Bacillus subtilis ykuJ Uncharacterized protein YkuJ [O34588]

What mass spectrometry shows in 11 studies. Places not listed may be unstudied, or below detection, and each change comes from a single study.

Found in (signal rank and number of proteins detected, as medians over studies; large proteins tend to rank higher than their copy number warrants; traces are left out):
- cultured cells [no. 360 of 1700 (7 studies, 110 to 700)]
- spores [no. 470 of 1500 (2 studies, 320 to 620)]
- pellicle biofilm [no. 890 of 2500 (1 study)]

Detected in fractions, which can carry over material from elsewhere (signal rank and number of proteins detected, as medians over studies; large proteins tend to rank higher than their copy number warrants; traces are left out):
- cultured cells, soluble fraction [no. 160 of 1700 (1 study)]
- cultured cells, cytosol [no. 240 of 1100 (1 study)]

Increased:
- Bacillus subtilis PY79 cells with clean deletion of rsbRA-rsbS and all other stressosome components; 3% ethanol (60 min) vs untreated, in stressosome deletion strain: 1.6× (n=3)
- Bacillus subtilis PY79 cells with stop codons in rsbRA and rsbS and deletion of other stressosome components; 3% ethanol (60 min) vs untreated, in rsbRA/rsbS stop-codon strain: 2.4× (n=3)

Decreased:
- Bacillus subtilis cultures grown in LB medium at 37 °C; 15 min at 54 °C vs before heat shock, wild type: 2.3× (n=3)
- Bacillus subtilis cultures grown in LB medium at 37 °C; 60 min at 54 °C vs before heat shock, wild type: 2.2× (n=3)